## Rattus norvegicus Zdhhc6 (Palmitoyltransferase)

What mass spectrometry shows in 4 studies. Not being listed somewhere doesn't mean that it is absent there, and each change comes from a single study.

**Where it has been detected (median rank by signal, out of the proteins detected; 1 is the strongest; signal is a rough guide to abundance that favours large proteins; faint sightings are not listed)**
• R28 cells: rank 2100 of 4200 (1 study)
• heart primordium: rank 4000 of 7200 (1 study)
• primitive heart tube: rank 4700 of 7100 (1 study)
• INS-1E cells: rank 6900 of 10000 (1 study)

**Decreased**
• membrane-enriched fraction of rat L6 myoblast cell line differentiated into myotubes; 3 days of differentiation vs undifferentiated myoblasts: 1.8-fold (n=3)
• membrane-enriched fraction of rat L6 myoblast cell line differentiated into myotubes; 7-day myotubes vs undifferentiated myoblasts: 2.5-fold (n=3)

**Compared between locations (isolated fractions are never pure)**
• Rattus norvegicus INS-1E cells; membrane fraction vs total lysate: 2.3-fold higher (n=3)